**Os01g0585700 protein (Os01g0585700), Oryza sativa**

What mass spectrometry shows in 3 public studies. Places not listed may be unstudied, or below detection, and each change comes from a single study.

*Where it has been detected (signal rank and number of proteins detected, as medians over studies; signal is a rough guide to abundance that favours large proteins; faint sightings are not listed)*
• shoot (Oryza sativa with Rhizoctonia solani)  #2600 of 4300 (1 study)
• seedling  #2600 of 4200 (1 study)
• shoot  #2800 of 4300 (1 study)
• leaf  #3800 of 6200 (1 study)